Title: Gallus gallus SNIP1 – FHA domain-containing protein

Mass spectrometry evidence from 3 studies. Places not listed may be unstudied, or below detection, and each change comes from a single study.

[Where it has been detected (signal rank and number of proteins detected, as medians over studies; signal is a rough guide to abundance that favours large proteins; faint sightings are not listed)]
chondrogenic micromass culture [no. 4100 of 5900 (1 study)]

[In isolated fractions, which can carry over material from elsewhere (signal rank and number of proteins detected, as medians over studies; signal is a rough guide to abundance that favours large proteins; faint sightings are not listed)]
DT40 cells, chromatin [no. 1300 of 5700 (1 study)]

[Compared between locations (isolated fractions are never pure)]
migrasomes (collagen) vs cell body, in Gallus gallus embryo cells: 3.3× lower (n=3)
migrasomes (trypsin) vs cell body, in Gallus gallus embryo cells: 3.7× lower (n=2)